Os11g0525600 Alpha-mannosidase in Oryza sativa

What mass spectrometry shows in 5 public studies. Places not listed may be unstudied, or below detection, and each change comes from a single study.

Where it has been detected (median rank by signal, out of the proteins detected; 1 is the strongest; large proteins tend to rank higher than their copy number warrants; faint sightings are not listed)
seedling [#93 of 4200 (1 study)]
leaf [#260 of 4400 (4 studies, 200 to 570)]
seed [#470 of 6000 (1 study)]
leaf (Oryza sativa with Schizotetranychus oryzae) [#270 of 510 (1 study)]